Title: KSR1 knockout versus parental human SK-MEL-239 BRAF V600E melanoma cells

KSR1 is a scaffold that holds RAF, MEK and ERK together and helps shape which substrates ERK phosphorylates. Here CRISPR/Cas9 was used to disrupt KSR1 in the BRAF V600E melanoma line SK-MEL-239, and single-cell-derived knockout clones were compared with the parental cells by label-free proteomics of whole-cell lysates. Contrary to the usual view of KSR1 as needed for ERK signalling, its loss did not reduce MEK or ERK activation in these cells. The knockout cells grow poorly, accumulate in late S and G2 phase, and show more senescence and apoptosis.

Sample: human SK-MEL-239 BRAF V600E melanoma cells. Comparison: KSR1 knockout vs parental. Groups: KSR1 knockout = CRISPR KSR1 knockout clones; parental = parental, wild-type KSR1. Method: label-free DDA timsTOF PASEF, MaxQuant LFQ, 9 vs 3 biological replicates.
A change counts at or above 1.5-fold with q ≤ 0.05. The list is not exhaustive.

Of 4676 proteins tested, 29 were higher and 16 lower in “KSR1 knockout” than in “parental”.

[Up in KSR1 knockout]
* PDCD4, Programmed cell death protein 4 [Q53EL6]; 5.4x, 9/9 agree
* ADPRH, ADP-ribosylhydrolase ARH1 [P54922]; 4.7x, 9/9 agree
* DHRS1, Dehydrogenase/reductase SDR family member 1 [Q96LJ7]; 4.5x, 9/9 agree
* NT5E, 5'-nucleotidase [P21589]; 3.9x, 9/9 agree
* FCRLA, Fc receptor-like A [Q7L513]; 3x, 9/9 agree
* DOCK9, Dedicator of cytokinesis protein 9 [Q9BZ29]; 3x, 9/9 agree
* CEACAM1, Cell adhesion molecule CEACAM1 [P13688]; 2.8x, 9/9 agree
* TKFC, Triokinase/FMN cyclase [Q3LXA3]; 2.8x, 9/9 agree
* MVP, Major vault protein [Q14764]; 2.5x, 9/9 agree
* ASRGL1, Isoaspartyl peptidase/L-asparaginase [Q7L266]; 2.4x, 9/9 agree
* CRELD2, Protein disulfide isomerase CRELD2 [Q6UXH1]; 2.4x, 9/9 agree
* GLRX, Glutaredoxin-1 [P35754]; 2.1x, 9/9 agree
* GIT2, ARF GTPase-activating protein GIT2 [Q14161]; 2.1x, 9/9 agree
* SHTN1, Shootin-1 [A0MZ66]; 2.1x, 9/9 agree
* CAPN1, Calpain-1 catalytic subunit [P07384]; 2.1x, 9/9 agree
* AMDHD2, N-acetylglucosamine-6-phosphate deacetylase [Q9Y303]; 2.1x, 9/9 agree
* RELA, Transcription factor p65 [Q04206]; 2x, 9/9 agree
* DDT/DDTL, D-dopachrome decarboxylase [P30046]; 2x, 9/9 agree
* SRPRA, Signal recognition particle receptor subunit alpha [P08240]; 1.9x, 9/9 agree
* ATOX1, Copper transport protein ATOX1 [O00244]; 1.9x, 9/9 agree
* CNPY3, Protein canopy homolog 3 [Q9BT09]; 1.9x, 9/9 agree
* MPI, Mannose-6-phosphate isomerase [P34949]; 1.8x, 9/9 agree
* ABHD14B, Putative protein-lysine deacylase ABHD14B [Q96IU4]; 1.8x, 9/9 agree
* CTSC, Dipeptidyl peptidase 1 [P53634]; 1.8x, 9/9 agree
* ATM, Serine-protein kinase ATM [Q13315]; 1.8x, 9/9 agree
* SPARC, SPARC [P09486]; 1.7x, 9/9 agree
* ISG20, Interferon-stimulated gene 20 kDa protein [Q96AZ6]; 1.7x, 9/9 agree
* MAPK1, Mitogen-activated protein kinase 1 [P28482]; 1.5x, 9/9 agree
* CANX, Calnexin [P27824]; 1.5x, 9/9 agree

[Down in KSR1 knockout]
* CAPG, Macrophage-capping protein [P40121]; 83x, 9/9 agree
* TYRP1, 5,6-dihydroxyindole-2-carboxylic acid oxidase [P17643]; 22x, 6/6 agree
* CRYAB, Alpha-crystallin B chain [P02511]; 20x, 9/9 agree
* PDLIM4, PDZ and LIM domain protein 4 [P50479]; 14x, 3/3 agree
* GNG11, Guanine nucleotide-binding protein G(I)/G(S)/G(O) subunit gamma-11 [P61952]; 7.8x, 7/7 agree
* MAP1B, Microtubule-associated protein 1B [P46821]; 4.9x, 9/9 agree
* SORBS2, Sorbin and SH3 domain-containing protein 2 [O94875]; 4.6x, 9/9 agree
* SYNM, Synemin [O15061]; 4x, 8/8 agree
* CYP51A1, Lanosterol 14-alpha demethylase [Q16850]; 3.8x, 7/7 agree
* MT2A/MT1G, Metallothionein-2 [P02795]; 2.2x, 9/9 agree
* TYMS, Thymidylate synthase [P04818]; 2.2x, 9/9 agree
* G6PD, Glucose-6-phosphate 1-dehydrogenase [P11413]; 1.8x, 9/9 agree
* FAM50A, Protein FAM50A [Q14320]; 1.8x, 9/9 agree
* HSPB1, Heat shock protein beta-1 [P04792]; 1.7x, 9/9 agree
* DNMT1, DNA (cytosine-5)-methyltransferase 1 [P26358]; 1.7x, 9/9 agree
* PFDN5, Prefoldin subunit 5 [Q99471]; 1.5x, 9/9 agree

Thymidylate synthase is lower in the knockout cells, consistent with reduced pyrimidine synthesis, while the apoptosis-associated tumour suppressor PDCD4 is raised. The melanocyte differentiation protein TYRP1 falls sharply, as do alpha-crystallin B and the actin regulator CAPG. The nine knockout samples come from three clones, three samples each. Because each knockout line arose from a single cell, part of the difference could reflect clonal selection rather than KSR1 loss alone, although the pattern is shared across the clones.